2-Ketogluconic acid

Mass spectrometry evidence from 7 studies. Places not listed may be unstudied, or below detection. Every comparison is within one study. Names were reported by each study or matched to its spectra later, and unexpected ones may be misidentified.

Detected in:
• cecal contents (Mus musculus) — 2 studies
• jejunum lumen (Homo sapiens) — 1 study
• urine (Homo sapiens) — 1 study
• intestinal lumen (Homo sapiens) — 1 study
• stool (Homo sapiens) — 1 study
• cecal contents (Mus musculus with Clostridioides difficile) — 1 study
• liver (Mus musculus) — 1 study
• large intestine contents (Mus musculus) — 1 study
• small intestine contents (Mus musculus) — 1 study

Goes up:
• cooked pectoralis profundus muscle of Black Angus cattle; pasture-finished vs grain-finished: 5.9× (n=17)

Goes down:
• cecal content of cefoperazone-treated adult C57BL/6 mice; 24 h after C. difficile challenge vs before challenge: 1.9× (n=7)
• cecal content of cefoperazone-treated adult C57BL/6 mice; 30 h after C. difficile challenge vs before challenge: 8.7× (n=7)